Pyrimidine pathway regulatory protein 1 (PPR1) in Saccharomyces cerevisiae

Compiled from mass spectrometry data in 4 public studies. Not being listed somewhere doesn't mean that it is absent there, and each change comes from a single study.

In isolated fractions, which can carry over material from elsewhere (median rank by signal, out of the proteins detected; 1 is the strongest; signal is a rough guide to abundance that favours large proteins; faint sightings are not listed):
cultured cells, chromatin [#420 of 4600 (1 study)]

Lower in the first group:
Zeocin vs untreated, in wild-type cells, in chromatin fraction of alpha-factor G1-arrested Saccharomyces cerevisiae cells: 2.2× (n=3)

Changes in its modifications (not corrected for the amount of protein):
S160 phosphorylation (P07272): rim15 deletion vs wild type, both treated with rapamycin for 1 h, in Saccharomyces cerevisiae cells grown in synthetic dextrose complete medium: 11× higher (n=3)
S160 phosphorylation (P07272): nitrogen starvation vs exponential growth, wild type, in Saccharomyces cerevisiae wild-type cells grown in synthetic dextrose complete medium: 1.5× higher (n=6)
S22 phosphorylation (P07272): nitrogen starvation vs exponential growth, wild type, in Saccharomyces cerevisiae wild-type cells grown in synthetic dextrose complete medium: 1.7× higher (n=6)